== VTI1B (Vesicle transport through interaction with t-SNAREs 1B), Chlorocebus sabaeus [A0A0D9RLE6] ==

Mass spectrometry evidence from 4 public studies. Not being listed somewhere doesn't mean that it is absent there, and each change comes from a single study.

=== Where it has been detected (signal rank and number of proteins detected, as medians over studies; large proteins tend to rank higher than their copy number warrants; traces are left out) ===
- Vero E6 cells (Chlorocebus sabaeus with Severe acute respiratory syndrome coronavirus 2) — rank 2700 of 4400 (3 studies, 2600 to 4100)
- Vero E6 cells — rank 2800 of 4000 (1 study)
- COS-7 cells — rank 4500 of 7900 (1 study)